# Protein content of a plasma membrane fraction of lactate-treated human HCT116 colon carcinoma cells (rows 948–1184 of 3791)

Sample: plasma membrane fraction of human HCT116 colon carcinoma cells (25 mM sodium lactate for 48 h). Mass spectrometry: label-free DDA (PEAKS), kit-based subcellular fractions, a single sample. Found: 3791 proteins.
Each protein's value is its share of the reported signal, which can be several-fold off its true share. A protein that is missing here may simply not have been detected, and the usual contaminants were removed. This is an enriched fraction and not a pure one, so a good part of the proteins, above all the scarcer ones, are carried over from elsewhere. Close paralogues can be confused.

NDUFS3 (NADH dehydrogenase [ubiquinone] iron-sulfur protein 3, mitochondrial): 0.013%, usual location: mitochondrion; IPO7 (Importin-7): 0.013%, usual location: cytoplasm and nucleus; EIF4E (Eukaryotic translation initiation factor 4E): 0.013%, usual location: cytoplasm and p-body; MAN1A1 (Mannosyl-oligosaccharide 1,2-alpha-mannosidase IA): 0.013%, usual location: Golgi; SF3A3 (Splicing factor 3A subunit 3): 0.013%, usual location: nucleus; PSMD11 (26S proteasome non-ATPase regulatory subunit 11): 0.013%, usual location: nucleus and cytoplasm; LYAR (Cell growth-regulating nucleolar protein): 0.013%, usual location: nucleus and nucleolus; ATP6V1E1 (V-type proton ATPase subunit E 1): 0.013%, usual location: apical cell membrane and cytoplasmic vesicle; GRB2 (Growth factor receptor-bound protein 2): 0.013%, usual location: nucleus and cytoplasm; NDUFS2 (NADH dehydrogenase [ubiquinone] iron-sulfur protein 2, mitochondrial): 0.013%, usual location: mitochondrion; PPP3R1 (Calcineurin subunit B type 1): 0.013%, usual location: cytoplasm and cytosol; SRSF2 (Serine/arginine-rich splicing factor 2): 0.013%, usual location: nucleus and nucleoplasm.
ATP6V1H (V-type proton ATPase subunit H): 0.013%, usual location: cytoplasmic vesicle and clathrin-coated vesicle membrane; NDUFV1 (NADH dehydrogenase [ubiquinone] flavoprotein 1, mitochondrial): 0.013%, usual location: mitochondrion; EPB41 (Protein 4.1): 0.013%, usual location: cytoplasm and cytoskeleton; PPP1R18 (Phostensin): 0.013%, usual location: cytoplasm and cytoskeleton; PSMC5 (26S proteasome regulatory subunit 8): 0.013%, usual location: cytoplasm and nucleus; DHX30 (ATP-dependent RNA helicase DHX30): 0.013%, usual location: cytoplasm and mitochondrion; TTLL12 (Tubulin--tyrosine ligase-like protein 12): 0.013%, usual location: cytoplasm and midbody; NUDT5 (ADP-sugar pyrophosphatase): 0.013%, usual location: nucleus; DPP7 (Dipeptidyl peptidase 2): 0.013%, usual location: lysosome and cytoplasmic vesicle; RBM3 (RNA-binding protein 3): 0.013%, usual location: nucleus and cytoplasm; PAFAH1B3 (Platelet-activating factor acetylhydrolase IB subunit alpha1): 0.013%, usual location: cytoplasm; RRAS (Ras-related protein R-Ras): 0.013%, usual location: cell membrane.
NUTF2 (Nuclear transport factor 2): 0.013%, usual location: cytoplasm and cytosol; CIRBP (Cold-inducible RNA-binding protein): 0.013%, usual location: nucleus and nucleoplasm; LYPLA2 (Acyl-protein thioesterase 2): 0.013%, usual location: cytoplasm; MGST3 (Glutathione S-transferase 3, mitochondrial): 0.013%, usual location: mitochondrion; SLC25A10 (Mitochondrial dicarboxylate carrier): 0.013%, usual location: mitochondrion; RAB6A (Ras-related protein Rab-6A): 0.013%, usual location: Golgi and cytoplasmic vesicle; SLC39A6 (Zinc transporter ZIP6): 0.013%, usual location: cell membrane and cell projection; MET (Hepatocyte growth factor receptor): 0.013%, usual location: membrane and secreted; NAP1L4 (Nucleosome assembly protein 1-like 4): 0.013%, usual location: nucleus and cytoplasm; SNTB2 (Beta-2-syntrophin): 0.013%, usual location: membrane and cytoplasmic vesicle; MARS1 (Methionine--tRNA ligase, cytoplasmic): 0.013%, usual location: cytoplasm and cytosol; AP3D1 (AP-3 complex subunit delta-1): 0.013%, usual location: cytoplasm and Golgi.
ATP6V1C1 (V-type proton ATPase subunit C 1): 0.013%, usual location: cytoplasmic vesicle and secretory vesicle; MISP (Mitotic interactor and substrate of PLK1): 0.013%, usual location: cell junction and focal adhesion; EFTUD2 (116 kDa U5 small nuclear ribonucleoprotein component): 0.013%, usual location: nucleus; AP1M2 (AP-1 complex subunit mu-2): 0.012%, usual location: Golgi and cytoplasmic vesicle; EIF5B (Eukaryotic translation initiation factor 5B): 0.012%, usual location: cytoplasm; MTPN (Myotrophin): 0.012%, usual location: cytoplasm and nucleus; COX6C (Cytochrome c oxidase subunit 6C): 0.012%, usual location: mitochondrion; SCAMP4 (Secretory carrier-associated membrane protein 4): 0.012%, usual location: membrane; TUBB4B (Tubulin beta-4B chain): 0.012%, usual location: cytoplasm and cytoskeleton; SRSF3 (Serine/arginine-rich splicing factor 3): 0.012%, usual location: nucleus and cytoplasm; GRWD1 (Glutamate-rich WD repeat-containing protein 1): 0.012%, usual location: nucleus and nucleolus; ABCE1 (ATP-binding cassette sub-family E member 1): 0.012%, usual location: cytoplasm and mitochondrion.
EMD (Emerin): 0.012%, usual location: nucleus; PDHB (Pyruvate dehydrogenase E1 component subunit beta, mitochondrial): 0.012%, usual location: mitochondrion; TPD52 (Tumor protein D52): 0.012%; PODXL (Podocalyxin): 0.012%, usual location: apical cell membrane and cell projection; ABI1 (Abl interactor 1): 0.012%, usual location: cytoplasm and nucleus; NUMA1 (Nuclear mitotic apparatus protein 1): 0.012%, usual location: nucleus and nucleoplasm; NARS1 (Asparagine--tRNA ligase, cytoplasmic): 0.012%, usual location: cytoplasm; PALS2 (Protein PALS2): 0.012%, usual location: membrane; NDUFA8 (NADH dehydrogenase [ubiquinone] 1 alpha subcomplex subunit 8): 0.012%, usual location: mitochondrion; GDF15 (Growth/differentiation factor 15): 0.012%, usual location: secreted; TMEM106B (Transmembrane protein 106B): 0.012%, usual location: late endosome membrane and lysosome; ARHGAP12 (Rho GTPase-activating protein 12): 0.012%.
TCERG1 (Transcription elongation regulator 1): 0.012%, usual location: nucleus; ATP5MK (ATP synthase F(0) complex subunit k, mitochondrial): 0.012%, usual location: mitochondrion; SH3GL1 (Endophilin-A2): 0.012%, usual location: cytoplasm and early endosome membrane; NDUFB9 (NADH dehydrogenase [ubiquinone] 1 beta subcomplex subunit 9): 0.012%, usual location: mitochondrion; VTA1 (Vacuolar protein sorting-associated protein VTA1 homolog): 0.012%, usual location: cytoplasm and endosome membrane; GPC1 (Glypican-1): 0.012%, usual location: cell membrane and endosome; NPLOC4 (Nuclear protein localization protein 4 homolog): 0.012%, usual location: cytoplasm and cytosol; APEX1 (DNA repair nuclease/redox regulator APEX1): 0.012%, usual location: nucleus and nucleolus; PSMB5 (Proteasome subunit beta type-5): 0.012%, usual location: cytoplasm and nucleus; ARL8B (ADP-ribosylation factor-like protein 8B): 0.012%, usual location: late endosome membrane and lysosome; GSTK1 (Glutathione S-transferase kappa 1): 0.012%, usual location: peroxisome; ERBB2 (Receptor tyrosine-protein kinase erbB-2): 0.012%, usual location: cell membrane and cell projection.
DPM1 (Dolichol-phosphate mannosyltransferase subunit 1): 0.012%, usual location: endoplasmic reticulum; FKBP3 (Peptidyl-prolyl cis-trans isomerase FKBP3): 0.012%, usual location: nucleus; RP2 (Protein XRP2): 0.012%, usual location: cell membrane and cell projection; MAL2 (Protein MAL2): 0.012%, usual location: cell membrane and apical cell membrane; EHD4 (EH domain-containing protein 4): 0.012%, usual location: early endosome membrane and recycling endosome membrane; CS (Citrate synthase, mitochondrial): 0.012%, usual location: mitochondrion; H1-0 (Histone H1.0): 0.012%, usual location: nucleus and chromosome; ISYNA1 (Inositol-3-phosphate synthase 1): 0.012%, usual location: cytoplasm; QARS1 (Glutamine--tRNA ligase): 0.012%, usual location: cytoplasm and cytosol; ACAA1 (3-ketoacyl-CoA thiolase, peroxisomal): 0.012%, usual location: peroxisome; CADM4 (Cell adhesion molecule 4): 0.012%, usual location: membrane; SLC29A1 (Equilibrative nucleoside transporter 1): 0.012%, usual location: basolateral cell membrane and apical cell membrane.
OAT (Ornithine aminotransferase, mitochondrial): 0.012%, usual location: mitochondrion; LSG1 (Large subunit GTPase 1 homolog): 0.012%, usual location: cytoplasm and endoplasmic reticulum; U2AF1 (Splicing factor U2AF 35 kDa subunit): 0.012%, usual location: nucleus; DAG1 (Dystroglycan 1): 0.012%, usual location: secreted and extracellular space; ELAVL1 (ELAV-like protein 1): 0.012%, usual location: cytoplasm and nucleus; MAN2B1 (Lysosomal alpha-mannosidase): 0.012%, usual location: lysosome; ARL6IP5 (PRA1 family protein 3): 0.012%, usual location: endoplasmic reticulum and cell membrane; PSMD7 (26S proteasome non-ATPase regulatory subunit 7): 0.012%; PACSIN3 (Protein kinase C and casein kinase substrate in neurons protein 3): 0.011%, usual location: cytoplasm and cell membrane; SLC12A9 (Solute carrier family 12 member 9): 0.011%, usual location: cell membrane and lysosome; SUGT1 (Protein SGT1 homolog): 0.011%, usual location: cytoplasm and nucleus; VAPB (Vesicle-associated membrane protein-associated protein B/C): 0.011%, usual location: endoplasmic reticulum.
EIF3M (Eukaryotic translation initiation factor 3 subunit M): 0.011%, usual location: cytoplasm; SPINT2 (Kunitz-type protease inhibitor 2): 0.011%, usual location: cell membrane and cytoplasm; ARF4 (ADP-ribosylation factor 4): 0.011%, usual location: Golgi and membrane; RCC1 (Regulator of chromosome condensation): 0.011%, usual location: nucleus and chromosome; HSD17B11 (Estradiol 17-beta-dehydrogenase 11): 0.011%, usual location: endoplasmic reticulum and lipid droplet; EIF3G (Eukaryotic translation initiation factor 3 subunit G): 0.011%, usual location: cytoplasm and nucleus; APP (Amyloid-beta precursor protein): 0.011%, usual location: cell membrane and membrane; PIP4P1 (Type 1 phosphatidylinositol 4,5-bisphosphate 4-phosphatase): 0.011%, usual location: late endosome membrane and lysosome; UQCRQ (Cytochrome b-c1 complex subunit 8): 0.011%, usual location: mitochondrion; NAMPT (Nicotinamide phosphoribosyltransferase): 0.011%, usual location: nucleus and cytoplasm; HEXA (Beta-hexosaminidase subunit alpha): 0.011%, usual location: lysosome; PSMB4 (Proteasome subunit beta type-4): 0.011%, usual location: cytoplasm and nucleus.
CAPN2 (Calpain-2 catalytic subunit): 0.011%, usual location: cytoplasm and cell membrane; COLGALT1 (Procollagen galactosyltransferase 1): 0.011%, usual location: endoplasmic reticulum; RANBP2 (E3 SUMO-protein ligase RanBP2): 0.011%, usual location: nucleus and nuclear pore complex; TMEM43 (Transmembrane protein 43): 0.011%, usual location: endoplasmic reticulum and nucleus; GRSF1 (G-rich sequence factor 1): 0.011%, usual location: mitochondrion and cytoplasm; STT3B (Dolichyl-diphosphooligosaccharide--protein glycosyltransferase subunit STT3B): 0.011%, usual location: endoplasmic reticulum; GCSH (Glycine cleavage system H protein, mitochondrial): 0.011%, usual location: mitochondrion; HNRNPAB (Heterogeneous nuclear ribonucleoprotein A/B): 0.011%, usual location: nucleus and cytoplasm; CRABP2 (Cellular retinoic acid-binding protein 2): 0.011%, usual location: cytoplasm and endoplasmic reticulum; BUB3 (Mitotic checkpoint protein BUB3): 0.011%, usual location: nucleus and chromosome; GIPC1 (PDZ domain-containing protein GIPC1): 0.011%, usual location: cytoplasm and membrane; TMEM30A (Cell cycle control protein 50A): 0.011%, usual location: membrane and cell membrane.
PSMB6 (Proteasome subunit beta type-6): 0.011%, usual location: cytoplasm and nucleus; PGRMC2 (Membrane-associated progesterone receptor component 2): 0.011%, usual location: membrane and nucleus; SDF2L1 (Stromal cell-derived factor 2-like protein 1): 0.011%, usual location: endoplasmic reticulum; TMEM165 (Putative divalent cation/proton antiporter TMEM165): 0.011%, usual location: Golgi; FAR1 (Fatty acyl-CoA reductase 1): 0.011%, usual location: peroxisome; S100A13 (Protein S100-A13): 0.011%, usual location: cytoplasm and secreted; HNRNPDL (Heterogeneous nuclear ribonucleoprotein D-like): 0.011%, usual location: nucleus and cytoplasm; GOT2 (Aspartate aminotransferase, mitochondrial): 0.011%, usual location: mitochondrion and cell membrane; AFG3L2 (Mitochondrial inner membrane m-AAA protease component AFG3L2): 0.011%, usual location: mitochondrion; FBL (rRNA 2'-O-methyltransferase fibrillarin): 0.011%, usual location: nucleus and nucleolus; DHRS7 (Dehydrogenase/reductase SDR family member 7): 0.011%, usual location: endoplasmic reticulum; ADAM17 (Disintegrin and metalloproteinase domain-containing protein 17): 0.011%, usual location: cell membrane.
HNRNPUL1 (Heterogeneous nuclear ribonucleoprotein U-like protein 1): 0.011%, usual location: nucleus; FUCA1 (Tissue alpha-L-fucosidase): 0.011%, usual location: lysosome; SEC13 (Protein SEC13 homolog): 0.011%, usual location: cytoplasmic vesicle and copii-coated vesicle membrane; KARS1 (Lysine--tRNA ligase): 0.011%, usual location: cytoplasm and cytosol; SRP68 (Signal recognition particle subunit SRP68): 0.011%, usual location: cytoplasm and nucleus; SEL1L (Protein sel-1 homolog 1): 0.011%, usual location: endoplasmic reticulum; NAGLU (Alpha-N-acetylglucosaminidase): 0.011%, usual location: lysosome; PSMA1 (Proteasome subunit alpha type-1): 0.011%, usual location: cytoplasm and nucleus; TALDO1 (Transaldolase): 0.011%, usual location: nucleus and cytoplasm; FKBP1A (Peptidyl-prolyl cis-trans isomerase FKBP1A): 0.011%, usual location: cytoplasm and cytosol; LARS1 (Leucine--tRNA ligase, cytoplasmic): 0.011%, usual location: cytoplasm; SCAMP2 (Secretory carrier-associated membrane protein 2): 0.011%, usual location: Golgi and recycling endosome membrane.
SLC4A7 (Sodium bicarbonate cotransporter 3): 0.01%, usual location: basolateral cell membrane and apical cell membrane; TBCA (Tubulin-specific chaperone A): 0.01%, usual location: cytoplasm and cytoskeleton; PSMB3 (Proteasome subunit beta type-3): 0.01%, usual location: cytoplasm and nucleus; LMBRD1 (Lysosomal cobalamin transport escort protein LMBD1): 0.01%, usual location: endoplasmic reticulum and lysosome; DNAJC3 (DnaJ homolog subfamily C member 3): 0.01%, usual location: endoplasmic reticulum; IDH3A (Isocitrate dehydrogenase [NAD] subunit alpha, mitochondrial): 0.01%, usual location: mitochondrion; AP3B1 (AP-3 complex subunit beta-1): 0.01%, usual location: cytoplasmic vesicle and clathrin-coated vesicle membrane; ATAD3A (ATPase family AAA domain-containing protein 3A): 0.01%, usual location: mitochondrion; PDHA1 (Pyruvate dehydrogenase E1 component subunit alpha, somatic form, mitochondrial): 0.01%, usual location: mitochondrion; MKI67 (Proliferation marker protein Ki-67): 0.01%, usual location: chromosome and nucleus; XPO5 (Exportin-5): 0.01%, usual location: nucleus and cytoplasm; EPS8L2 (Epidermal growth factor receptor kinase substrate 8-like protein 2): 0.01%, usual location: cytoplasm and cell projection.
NDUFB4 (NADH dehydrogenase [ubiquinone] 1 beta subcomplex subunit 4): 0.01%, usual location: mitochondrion; CLDN3 (Claudin-3): 0.01%, usual location: cell junction and tight junction; DIAPH1 (Protein diaphanous homolog 1): 0.01%, usual location: cell membrane and cell projection; NDUFB11 (NADH dehydrogenase [ubiquinone] 1 beta subcomplex subunit 11, mitochondrial): 0.01%, usual location: mitochondrion; VAMP3 (Vesicle-associated membrane protein 3): 0.01%, usual location: early endosome membrane and recycling endosome membrane; SNRNP70 (U1 small nuclear ribonucleoprotein 70 kDa): 0.01%, usual location: nucleus and nucleoplasm; TWF2 (Twinfilin-2): 0.01%, usual location: cytoplasm and cytoskeleton; UPF1 (Regulator of nonsense transcripts 1): 0.01%, usual location: cytoplasm and p-body; LRPAP1 (Alpha-2-macroglobulin receptor-associated protein): 0.01%, usual location: rough endoplasmic reticulum lumen and endoplasmic reticulum; RRAS2 (Ras-related protein R-Ras2): 0.01%, usual location: cell membrane and Golgi; RPA3 (Replication protein A 14 kDa subunit): 0.01%, usual location: nucleus; SGPL1 (Sphingosine-1-phosphate lyase 1): 0.01%, usual location: endoplasmic reticulum.
ERH (Enhancer of rudimentary homolog): 0.01%, usual location: nucleus; LRBA (Lipopolysaccharide-responsive and beige-like anchor protein): 0.01%, usual location: cell membrane and endoplasmic reticulum; PALM (Paralemmin-1): 0.01%, usual location: cell membrane and cell projection; NDUFV2 (NADH dehydrogenase [ubiquinone] flavoprotein 2, mitochondrial): 0.01%, usual location: mitochondrion; MARCHF5 (E3 ubiquitin-protein ligase MARCHF5): 0.01%, usual location: mitochondrion and endoplasmic reticulum; RETSAT (All-trans-retinol 13,14-reductase): 0.01%, usual location: endoplasmic reticulum; SEC23A (Protein transport protein Sec23A): 0.01%, usual location: cytoplasmic vesicle and copii-coated vesicle membrane; PON2 (Serum paraoxonase/arylesterase 2): 0.01%, usual location: membrane; AARS1 (Alanine--tRNA ligase, cytoplasmic): 0.01%, usual location: cytoplasm and nucleus; MAOB (Amine oxidase [flavin-containing] B): 0.0099%, usual location: mitochondrion; SF3B4 (Splicing factor 3B subunit 4): 0.0099%, usual location: nucleus; TWF1 (Twinfilin-1): 0.0098%, usual location: cytoplasm and cytoskeleton.
XRN2 (5'-3' exoribonuclease 2): 0.0098%, usual location: nucleus and nucleolus; CRIP2 (Cysteine-rich protein 2): 0.0098%; HDLBP (Vigilin): 0.0098%, usual location: cytoplasm and nucleus; LGMN (Legumain): 0.0098%, usual location: lysosome; ATP1A3 (Sodium/potassium-transporting ATPase subunit alpha-3): 0.0098%, usual location: cell membrane; PLBD2 (Putative phospholipase B-like 2): 0.0098%, usual location: lysosome; HMX3 (Homeobox protein HMX3): 0.0097%, usual location: nucleus; UNC45A (Protein unc-45 homolog A): 0.0097%, usual location: cytoplasm and perinuclear region; TUBB6 (Tubulin beta-6 chain): 0.0097%, usual location: cytoplasm and cytoskeleton; STXBP3 (Syntaxin-binding protein 3): 0.0097%, usual location: cytoplasm and cytosol; FH (Fumarate hydratase, mitochondrial): 0.0096%, usual location: mitochondrion and cytoplasm; CAST (Calpastatin): 0.0096%.
GNPAT (Dihydroxyacetone phosphate acyltransferase): 0.0096%, usual location: peroxisome; IARS2 (Isoleucine--tRNA ligase, mitochondrial): 0.0096%, usual location: mitochondrion; TAGLN2 (Transgelin-2): 0.0096%; TMED5 (Transmembrane emp24 domain-containing protein 5): 0.0096%, usual location: endoplasmic reticulum and Golgi; SSB (Lupus La protein): 0.0096%, usual location: nucleus; TMBIM6 (Bax inhibitor 1): 0.0095%, usual location: endoplasmic reticulum; DNM1L (Dynamin-1-like protein): 0.0095%, usual location: cytoplasm and cytosol; TPBG (Trophoblast glycoprotein): 0.0095%, usual location: cell membrane; TES (Testin): 0.0095%, usual location: cytoplasm and cell junction; SEC61B (Protein transport protein Sec61 subunit beta): 0.0095%, usual location: endoplasmic reticulum; PERP (p53 apoptosis effector related to PMP-22): 0.0094%, usual location: cell junction and desmosome; SLIRP (SRA stem-loop-interacting RNA-binding protein, mitochondrial): 0.0094%, usual location: mitochondrion and nucleus.
ETF1 (Eukaryotic peptide chain release factor subunit 1): 0.0094%, usual location: cytoplasm; SF3A1 (Splicing factor 3A subunit 1): 0.0094%, usual location: nucleus; LBR (Delta(14)-sterol reductase LBR): 0.0094%, usual location: nucleus and endoplasmic reticulum; DNASE2 (Deoxyribonuclease-2-alpha): 0.0094%, usual location: lysosome; GRPEL1 (GrpE protein homolog 1, mitochondrial): 0.0094%, usual location: mitochondrion; H1-2 (Histone H1.2): 0.0093%, usual location: nucleus and chromosome; RDH11 (Retinol dehydrogenase 11): 0.0093%, usual location: endoplasmic reticulum; PDIA5 (Protein disulfide-isomerase A5): 0.0093%, usual location: endoplasmic reticulum; RAB18 (Ras-related protein Rab-18): 0.0093%, usual location: endoplasmic reticulum and Golgi; ARCN1 (Coatomer subunit delta): 0.0093%, usual location: cytoplasm and Golgi; OTUB1 (Ubiquitin thioesterase OTUB1): 0.0093%, usual location: cytoplasm; TXNL1 (Thioredoxin-like protein 1): 0.0092%, usual location: cytoplasm and nucleus.
SEC11A (Signal peptidase complex catalytic subunit SEC11A): 0.0092%, usual location: endoplasmic reticulum; MIA3 (Transport and Golgi organization protein 1 homolog): 0.0092%, usual location: endoplasmic reticulum; CCAR2 (Cell cycle and apoptosis regulator protein 2): 0.0092%, usual location: nucleus and cytoplasm; IST1 (IST1 homolog): 0.0091%, usual location: cytoplasmic vesicle and cytoplasm; SH3BGRL3 (SH3 domain-binding glutamic acid-rich-like protein 3): 0.0091%, usual location: cytoplasm and cytosol; LLGL1 (Lethal(2) giant larvae protein homolog 1): 0.0091%, usual location: early endosome membrane and Golgi; ELOB (Elongin-B): 0.009%, usual location: nucleus; SLC25A22 (Mitochondrial glutamate carrier 1): 0.009%, usual location: mitochondrion; ACAT2 (Acetyl-CoA acetyltransferase, cytosolic): 0.009%, usual location: cytoplasm and cytosol; NHSL3 (NHS-like protein 3): 0.0089%; SRC (Proto-oncogene tyrosine-protein kinase Src): 0.0089%, usual location: cell membrane and mitochondrion; PSMD14 (26S proteasome non-ATPase regulatory subunit 14): 0.0089%.
LIPA (Lysosomal acid lipase/cholesteryl ester hydrolase): 0.0089%, usual location: lysosome; TSPO (Translocator protein): 0.0088%, usual location: mitochondrion; DLST (Dihydrolipoyllysine-residue succinyltransferase component of 2-oxoglutarate dehydrogenase complex, mitochondrial): 0.0088%, usual location: mitochondrion and nucleus; SNRPB (Small nuclear ribonucleoprotein-associated proteins B and B'): 0.0088%, usual location: cytoplasm and cytosol; FARP1 (FERM, ARHGEF and pleckstrin domain-containing protein 1): 0.0088%, usual location: cell membrane and synapse; SNRPN (Small nuclear ribonucleoprotein-associated protein N): 0.0088%, usual location: nucleus; APRT (Adenine phosphoribosyltransferase): 0.0088%, usual location: cytoplasm; TXNRD1 (Thioredoxin reductase 1, cytoplasmic): 0.0088%, usual location: cytoplasm and nucleus; GNAQ (Guanine nucleotide-binding protein G(q) subunit alpha): 0.0088%, usual location: cell membrane and Golgi.